## Homo sapiens Histone H2A.V (H2AZ2)

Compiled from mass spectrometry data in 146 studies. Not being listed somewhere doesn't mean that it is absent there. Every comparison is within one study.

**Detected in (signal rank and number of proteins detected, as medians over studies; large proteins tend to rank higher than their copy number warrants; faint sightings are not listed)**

* endothelial cells; #2 of 1000 (1 study)
* DKFZ-BT40 cells; #11 of 5600 (1 study)
* DKFZ-BT66 cells; #13 of 5700 (1 study)
* MEG-01 cells; #15 of 7400 (1 study)
* KCNR cells; #65 of 8700 (1 study)
* BE(2)-C cells; #90 of 7400 (1 study)
* MAST109 cells; #98 of 8700 (1 study)
* mobilized peripheral blood CD34+ cells; #120 of 8300 (1 study)
* SeAx cells; #77 of 3500 (1 study)
* myotubes; #100 of 4800 (1 study)
* Mast97 cells; #140 of 8700 (1 study)
* leukemic stem/progenitor cells; #140 of 7800 (1 study)
* cortical plate; #89 of 2600 (1 study)
* ventricular zone; #93 of 2600 (1 study)
* skin tumor; #56 of 530 (1 study)
* KM12 cells; #210 of 6700 (1 study)
* Burkitt lymphoma tumor; #190 of 4900 (1 study)
* OCI cells; #140 of 2600 (1 study)
* pancreatic cancer cells; #200 of 5100 (2 studies, 85 to 310)
* SH-SY5Y cells; #260 of 8100 (6 studies, 54 to 4500)
* 1321N1 cells; #400 of 11000 (1 study)
* thyroid; #170 of 1900 (1 study)
* pancreatic duct-like organoids; #260 of 4200 (1 study)
* differentiated neurons; #230 of 3200 (1 study)
* HCT-15 cells; #310 of 5400 (1 study)
* THP-1 macrophages; #290 of 4800 (5 studies, 110 to 2400)
* A375R cells; #340 of 5600 (1 study)
* SK-MEL-28 cells; #410 of 7000 (2 studies, 220 to 590)
* lymph node; #230 of 2000 (1 study)
* cardiac microtissue; #300 of 3300 (1 study)
* MCF7-TR cells; #190 of 1300 (1 study)
* melanoma; #460 of 7300 (1 study)
* sperm; #300 of 2600 (3 studies, 41 to 760)
* placental villi; #370 of 3200 (1 study)
* HSC-6 cells; #380 of 3200 (1 study)
* BeWo b30 cells; #430 of 4000 (1 study)
* UM-UC-3 cells; #490 of 5200 (1 study)
* MEL202 R625G-DEG cells; #620 of 7900 (1 study)
* exocrine pancreas parenchyma; #540 of 5900 (1 study)
* neuroepithelial stem cells; #410 of 3200 (1 study)
* neuroblastoma cells; #200 of 800 (1 study)
* placental villi (Homo sapiens with Zika virus); #410 of 3200 (1 study)
* tumor pericytes; #560 of 5600 (1 study)
* CHLA-266 cells; #400 of 2700 (1 study)
* 293T cells; #680 of 7600 (1 study)
* urinary bladder; #550 of 4600 (1 study)
* pericytes (Homo sapiens with Severe acute respiratory syndrome coronavirus 2); #650 of 6500 (1 study)
* LS180 cells; #850 of 11000 (1 study)
* 293T cells (Homo sapiens with Severe acute respiratory syndrome coronavirus 2); #730 of 7600 (1 study)
* Huh7 cells (Homo sapiens with MERS coronavirus); #700 of 6900 (1 study)
* VL-17A cells; #670 of 6100 (1 study)
* Huh7 cells; #710 of 6900 (5 studies, 170 to 1500)
* jejunum; #120 of 160 (1 study)
* Huh7 cells (Homo sapiens with SARS coronavirus); #730 of 6500 (1 study)
* 1BR3-hTERT cells; #790 of 7400 (1 study)
* Calu-3 cells; #800 of 7400 (1 study)
* pancreatic stroma; #690 of 5300 (1 study)
* pancreatic stellate cells; #620 of 4200 (1 study)
* pericytes (Homo sapiens with Human immunodeficiency virus 1 with Severe acute respiratory syndrome coronavirus 2); #770 of 6500 (1 study)
* SW620 cells; #480 of 2600 (3 studies, 420 to 1600)
* pericytes; #790 of 6500 (1 study)
* Ewing sarcoma xenograft tumors (Homo sapiens with Mus musculus); #750 of 5600 (1 study)
* ovarian carcinoma; #670 of 4400 (1 study)
* SCC-25 cells; #590 of 3300 (1 study)
* colorectal cancer organoids; #840 of 6300 (2 studies, 220 to 1500)
* Huh7 cells (Homo sapiens with Severe acute respiratory syndrome coronavirus 2); #920 of 7600 (1 study)
* A549 cells (Homo sapiens with Human adenovirus C serotype 5); #810 of 5600 (1 study)
* CD4+CCR6+ T cells; #780 of 5000 (1 study)
* astrocytes (Homo sapiens with Human immunodeficiency virus 1 with Severe acute respiratory syndrome coronavirus 2); #840 of 5600 (1 study)
* follicular fluid; #350 of 980 (1 study)
* mitral valve; #630 of 3000 (1 study)
* NT2-D1 cells; #810 of 4800 (1 study)
* nasal mucosa; #760 of 4000 (1 study)
* SNU-C5 cells (Homo sapiens with Escherichia coli); #1200 of 9100 (1 study)
* Caco-2 cells (Homo sapiens with Severe acute respiratory syndrome coronavirus 2); #980 of 5900 (2 studies, 220 to 1700)
* KBM-7 cells; #1100 of 7500 (1 study)
* BT12 cells; #640 of 2400 (1 study)
* prostate tumor xenograft; #520 of 1500 (1 study)
* mesangial cells; #1100 of 6800 (1 study)
* SNU-C5 cells; #1200 of 8000 (1 study)
* iPSC-derived neuronal cells; #1300 of 7600 (1 study)
* astrocytes (Homo sapiens with Severe acute respiratory syndrome coronavirus 2); #1100 of 5600 (1 study)
* iPSC-derived microglia; #1200 of 6500 (1 study)
* stem cell-derived cardiomyocyte aggregates; #920 of 4000 (1 study)
* U1 cells (Homo sapiens with Human immunodeficiency virus 1); #1200 of 6400 (1 study)
* iPSC-derived neural cells; #1400 of 8300 (1 study)
* patient-derived tumoroids; #1400 of 6600 (1 study)
* cancer cell lines; #1400 of 6600 (1 study)
* white matter; #1100 of 4000 (2 studies, 91 to 2100)
* Calu-3 cells (Homo sapiens with Severe acute respiratory syndrome coronavirus 2); #1500 of 7400 (2 studies, 1100 to 1900)
* T-ALL cells; #1500 of 7500 (1 study)
* N/TERT-1 keratinocytes; #1500 of 6900 (1 study)
* ocular surface; #720 of 1600 (1 study)
* hippocampus; #1200 of 4200 (1 study)
* MDA-MB-468 cells; #1700 of 8200 (2 studies, 1100 to 2300)
* luminal progenitor cells; #1400 of 5800 (1 study)
* gingival crevicular fluid; #580 of 880 (1 study)
* astrocytes; #1500 of 5600 (1 study)
* HFFF-TERT fibroblasts (Homo sapiens with Vaccinia virus); #1500 of 5800 (1 study)
* HFFF-TERT fibroblasts; #1500 of 5700 (1 study)
* Caco-2 cells; #1700 of 6800 (3 studies, 260 to 4100)
* dermal microvascular endothelial cells; #1700 of 6700 (2 studies, 890 to 2500)
* synovial fibroblasts; #1000 of 2200 (1 study)
* U937 cells; #1800 of 6800 (2 studies, 1600 to 2100)
* OECM-1 cells; #1800 of 6700 (1 study)
* cancer-associated fibroblasts; #1900 of 6400 (1 study)
* lung microvascular endothelial cells; #1600 of 4600 (1 study)
* THP-1 macrophages (Homo sapiens with Vaccinia virus); #2100 of 7200 (1 study)
* SGBS preadipocytes; #1400 of 2600 (1 study)
* WI-38 cells; #1400 of 2500 (1 study)
* SK-BR-3 cells; #2100 of 5600 (1 study)
* SQ20B cells; #1600 of 3200 (1 study)
* MCF7 and T47D cells; #2500 of 7400 (1 study)
* T24 cells; #2200 of 5700 (1 study)
* MDA-MB-231-LM2 cells; #2300 of 5600 (1 study)
* U-87 MG cells; #1700 of 2500 (1 study)
* BT-549 cells; #2900 of 7000 (3 studies, 180 to 3200)
* MOLT-4 cells; #2500 of 5000 (1 study)
* Kasumi-1 cells; #2400 of 4200 (1 study)
* iPSC-derived astrocytes (Homo sapiens with JC polyomavirus); #3200 of 7600 (1 study)
* GP2d cells; #2900 of 6200 (1 study)
* SCC61 cells; #2100 of 3300 (1 study)
* T47D cells; #3000 of 6200 (2 studies, 2800 to 3100)
* BT-474 cells; #2900 of 5600 (1 study)
* ovarian clear cell carcinoma cells; #3100 of 6100 (1 study)
* K029A cells; #3200 of 6600 (1 study)
* prefrontal cortex; #3900 of 8500 (1 study)
* LM2 cells; #3700 of 7400 (1 study)
* kidney tubular epithelial cells; #4300 of 9200 (1 study)
* hTERT RPE-1 cells; #3900 of 7100 (1 study)
* pleura; #3500 of 5500 (1 study)
* liver; #3200 of 4700 (1 study)
* fibroblasts (Homo sapiens with Murine respirovirus); #4100 of 7300 (1 study)
* fibroblasts; #4200 of 7300 (1 study)
* GSC456 glioblastoma stem cells; #4800 of 7000 (1 study)

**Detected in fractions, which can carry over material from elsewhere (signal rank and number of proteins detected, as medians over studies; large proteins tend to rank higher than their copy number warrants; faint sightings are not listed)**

* NCCIT cells, membranes; #14 of 3400 (1 study)
* kidney tubulointerstitium, extracellular matrix-enriched fraction; #34 of 1500 (1 study)
* HEK293 cells, chromatin; #60 of 4500 (1 study)
* glomerulus, extracellular matrix-enriched fraction; #44 of 1100 (1 study)
* kidney organoids, extracellular matrix; #90 of 3500 (1 study)
* subventricular zone, extracellular matrix; #52 of 700 (1 study)
* PLB-985 cells, extracellular vesicles; #110 of 1500 (1 study)
* PLB-985 cells, extracellular vesicles (Homo sapiens with Aspergillus fumigatus); #140 of 1500 (1 study)
* U-87 MG cells, extracellular vesicles; #59 of 210 (1 study)
* metastatic melanoma tissue, extracellular vesicles; #330 of 6000 (1 study)
* kidney tubulointerstitium, cellular fraction; #200 of 2000 (1 study)
* HCT116 cells, membranes; #260 of 2400 (1 study)
* breast cancer bone metastatic cells, Dact1 condensates; #180 of 1100 (1 study)
* Jurkat cells, extracellular vesicles; #230 of 1600 (1 study)
* lung, extracellular vesicles; #250 of 1800 (1 study)
* frontal cortex, extracellular matrix; #200 of 900 (1 study)
* lung, insoluble fraction; #270 of 1400 (1 study)
* MOLM-13 cells, mitochondria; #350 of 2100 (1 study)
* adipocytes, mitochondria; #370 of 2000 (1 study)
* glomerulus, cellular fraction; #420 of 2300 (1 study)
* KU812 cells, RNA-binding proteome; #330 of 1400 (1 study)
* lung, soluble fraction; #510 of 2300 (1 study)
* HEK293 cells, culture medium; #710 of 2500 (1 study)
* fibroblasts, nucleus; #1300 of 6600 (1 study)
* kidney organoids, cellular fraction; #1100 of 4100 (1 study)
* fibroblasts, nucleus (Homo sapiens with Murine respirovirus); #1500 of 6600 (1 study)

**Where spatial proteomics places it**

* chromatin; CFBE41o- cells, A549 cells

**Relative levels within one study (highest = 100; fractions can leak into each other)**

* astrocytes membranes 100, GIN31 cells membranes 22, GIN8 cells membranes 21, GIN28 cells membranes 10
* MCF10A cells 100, BT-549 cells 52, MDA-MB-231 cells 44

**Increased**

* primary human brain astrocytes cultured from healthy cortical tissue; HIV-1 and SARS-CoV-2 co-infection vs mock: 2.1x (n=3)
* esophageal biopsies from humans; Barrett's esophagus vs normal esophagus: 3.1x (n=5)
* human iPSC-derived cardiomyocytes; day 60 vs day 5 of maturation, cTnC D65A mutant: 4.8x (n=3)
* mitochondria isolated from COX4I1-knockout human MOLM-13 leukemia cells; wild-type COX4I1 cDNA vs empty vector: 1.7x (n=3)
* human MOLM-14 acute myeloid leukemia cells; 100 nM crenolanib vs DMSO control: 1.3x (n=3)
* 3D aggregates of human embryonic stem cell-derived cardiomyocytes (H9 line), 60 days old; sham-irradiated cultures at 7 days vs 1 day: 2.9x (n=5)
* human SW620 colorectal cancer cells; oxaliplatin vs untreated, both with OGT knockdown: 1.7x (n=3)
* PMA-differentiated human THP-1 macrophages; MVA infection (12 h) vs mock-infected (12 h): 1.6x (n=2)
* PMA-differentiated human THP-1 macrophages; MVA infection with cytosine arabinoside (12 h) vs mock-infected (12 h): 1.5x (n=2)

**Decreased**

* human 1BR3-hTERT immortalized fibroblasts; 6 Gy irradiation (48 h) vs untreated, in PBRM1 knockout cells: 1.4x (n=2)
* primary B cells isolated from human peripheral blood and cultured; EBV infection (4 days) vs uninfected: 2.1x (n=3)
* primary B cells isolated from human peripheral blood and cultured; EBV infection (7 days) vs uninfected: 2.2x (n=3)
* primary B cells isolated from human peripheral blood and cultured; EBV infection (14 days) vs uninfected: 2.4x (n=3)
* primary B cells isolated from human peripheral blood and cultured; EBV infection (28 days) vs uninfected: 1.9x (n=3)
* human BT-549 breast cancer cells vs human MCF-10A breast epithelial cells; BT-549 triple-negative breast cancer cells vs non-tumorigenic MCF-10A cells: 1.9x (n=9)
* human Calu-3 cells; SARS-CoV-2 infection (24 h) vs mock: 1.4x (n=3)
* human Ff-I01 iPSCs differentiated into hepatocyte-like cells in 2D culture; day 13 of differentiation vs day 0 iPSCs: 2x (n=3)
* human Ff-I01 iPSCs differentiated into hepatocyte-like cells in 2D culture; day 17 of differentiation vs day 0 iPSCs: 2.5x (n=2)
* human Ff-I01 iPSCs differentiated into hepatocyte-like cells in 2D culture; day 21 of differentiation vs day 0 iPSCs: 3.1x (n=3)
* human K029A melanoma cells; chronic BRAF-inhibitor resistant vs parental, both DMSO-treated: 1.3x (n=3)
* human MDA-MB-231 breast cancer cells; palbociclib (7 days) vs DMSO, in serum-containing medium: 4.3x (n=2)
* human MDA-MB-231 breast cancer cells; palbociclib (7 days) vs DMSO, serum-free medium for the last 24 h: 3.9x (n=3)
* serum-free culture medium of human MDA-MB-231 breast cancer cells; palbociclib (7 days) vs DMSO: 1.7x (n=3)
* human MDA-MB-231 breast cancer cells vs human MCF-10A breast epithelial cells; MDA-MB-231 triple-negative breast cancer cells vs non-tumorigenic MCF-10A cells: 2.2x (n=9)
* primary human myotubes differentiated in culture from skeletal muscle myoblasts in serum-free medium; IGF1 supplementation vs none, day 5 of differentiation: 1.9x (n=4)
* primary human myotubes differentiated in culture from skeletal muscle myoblasts in serum-free medium; IGF1 supplementation vs none, day 7 of differentiation: 1.9x (n=4)
* primary human myotubes differentiated in culture from skeletal muscle myoblasts in serum-free medium; IGF1 supplementation vs none, day 8 of differentiation: 1.9x (n=4)
* primary human myotubes differentiated in culture from skeletal muscle myoblasts in serum-free medium; IGF1 supplementation vs none, day 9 of differentiation: 1.9x (n=4)
* primary human myotubes differentiated in culture from skeletal muscle myoblasts in serum-free medium; IGF1 supplementation vs none, day 10 of differentiation: 1.8x (n=4)
* human PaTu-8902 pancreatic cancer cells; 5 uM brequinar (7 days) vs DMSO: 1.5x (n=3)
* human ReNcell neural stem cells differentiated into neurons; day 18 vs day 0 of neuronal induction, 2D culture: 1.5x (n=2)
* human ReNcell neural stem cells differentiated into neurons; day 18 vs day 0 of neuronal induction, 3D culture: 2.3x (n=2)
* full-thickness skin biopsies from leg wounds of healthy older adults; 2 days after wounding vs 1 day after wounding: 2.6x (n=14)
* full-thickness skin biopsies from leg wounds of healthy older adults; 7 days after wounding vs 1 day after wounding: 2.1x (n=14)

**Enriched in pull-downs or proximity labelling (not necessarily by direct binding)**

* streptavidin pull-downs of miniTurbo proximity labelling in human Flp-In T-REx 293 cells; RIPK2-miniTurbo pull-down vs GFP-miniTurbo, both DMSO: 2.2x (n=3)
* anti-EVI1 RIME pull-downs from human HNT34 cells; EVI1 pull-down vs IgG control: 2.2x (n=2)

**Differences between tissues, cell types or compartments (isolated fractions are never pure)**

* Homo sapiens; HCT116 vs HCT15 cells, both with BSA vehicle: 3.6x higher (n=6)
* human SW480 colorectal cancer cells; small extracellular vesicles vs cell lysate: 8x lower (n=3)
* human SW480 colorectal cancer cells; large extracellular vesicles vs cell lysate: 24x lower (n=3)
* human SW480 colorectal cancer cells; small membrane-bound remnants vs cell lysate: 11x higher (n=3)
* human SW620 colorectal cancer cells; small extracellular vesicles vs cell lysate: 28x lower (n=3)
* human SW620 colorectal cancer cells; large extracellular vesicles vs cell lysate: 43x lower (n=3)